Amyloid-beta precursor protein (APP), Sus scrofa [P79307]

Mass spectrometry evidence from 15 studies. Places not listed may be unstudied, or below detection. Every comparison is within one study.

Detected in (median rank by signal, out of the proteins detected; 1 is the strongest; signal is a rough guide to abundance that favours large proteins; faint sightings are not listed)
  cerebrospinal fluid	#50 of 740 (1 study)
  anterior pituitary cells	#580 of 6400 (1 study)
  cerebral cortex	#980 of 4600 (1 study)
  caudate nucleus	#1100 of 5100 (1 study)
  granulosa cells	#1200 of 3700 (2 studies, 230 to 2200)
  left atrium	#1500 of 5200 (1 study)
  glomerulus	#790 of 1400 (1 study)
  right atrium	#1700 of 5200 (1 study)
  pituitary gland	#1900 of 6400 (1 study)
  right ventricle	#2000 of 5000 (1 study)
  left ventricle	#2100 of 5000 (1 study)
  adenohypophysis	#1500 of 2600 (1 study)
  lung	#2400 of 6100 (1 study)
  lung	#2100 of 4600 (1 study)
  pancreatic ductal organoids	#2900 of 8300 (1 study)
  endometrium	#2800 of 5100 (1 study)
  pancreas	#4300 of 6500 (2 studies, 4100 to 4400)

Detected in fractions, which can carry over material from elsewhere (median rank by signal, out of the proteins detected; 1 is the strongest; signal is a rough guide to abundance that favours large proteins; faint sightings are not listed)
  seminal plasma, extracellular vesicles	#110 of 1200 (1 study)